== SIRT1 (Sirtuin 1) in Chlorocebus sabaeus ==

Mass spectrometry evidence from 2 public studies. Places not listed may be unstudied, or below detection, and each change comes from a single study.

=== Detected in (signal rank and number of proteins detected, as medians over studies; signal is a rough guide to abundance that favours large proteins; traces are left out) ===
COS-7 cells — #2600 of 7900 (1 study)
Vero E6 cells — #3800 of 6100 (1 study)
Vero E6 cells (Chlorocebus sabaeus with Severe acute respiratory syndrome coronavirus 2) — #3900 of 6100 (1 study)